# Drosophila melanogaster Arp1 – Actin-related protein 1 [P45889]

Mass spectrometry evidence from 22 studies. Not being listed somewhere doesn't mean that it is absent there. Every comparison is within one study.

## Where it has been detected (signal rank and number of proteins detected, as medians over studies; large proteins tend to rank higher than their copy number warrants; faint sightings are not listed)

- preblastoderm embryo extract [#390 of 2500 (1 study)]
- S2R+ cells [#620 of 4200 (1 study)]
- head [#780 of 4600 (4 studies, 360 to 1000)]
- prepupa [#1000 of 6900 (1 study)]
- whole body [#880 of 4900 (2 studies, 850 to 920)]
- trachea [#350 of 700 (1 study)]
- midgut [#620 of 1900 (2 studies, 580 to 670)]
- larva [#1200 of 5100 (2 studies, 1100 to 1300)]
- testis [#1400 of 5700 (1 study)]
- S2 cells [#700 of 1400 (1 study)]
- S2 cells (Drosophila melanogaster with Cricket paralysis virus) [#730 of 1400 (1 study)]
- female reproductive tract [#850 of 1700 (1 study)]
- embryo [#950 of 1600 (1 study)]
- flight muscle [#1300 of 2200 (1 study)]
- male accessory gland [#1100 of 1600 (1 study)]

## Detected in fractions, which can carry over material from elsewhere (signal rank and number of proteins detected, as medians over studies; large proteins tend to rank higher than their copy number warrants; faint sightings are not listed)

- L2-4 cells, soluble nuclear extract [#400 of 3800 (1 study)]
- L2-4 cells, chromatin [#500 of 3400 (1 study)]
- embryo, nucleus [#570 of 3600 (1 study)]
- S2 cells, lipid droplets [#710 of 4100 (1 study)]
- L2-4 cells, cytoplasm [#730 of 3300 (1 study)]
- brain, mitochondria [#580 of 2000 (1 study)]
- L2-4 cells, membranes [#800 of 3900 (1 study)]
- Kc167 cells, nucleus [#810 of 3600 (1 study)]

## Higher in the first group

- P. entomophila infection (16 h) vs uninfected [dissected guts of adult male Drosophila melanogaster]: 1.6× (n=5)
- P. entomophila infection (16 h) vs uninfected [dissected guts of adult female Drosophila melanogaster]: 1.7× (n=5)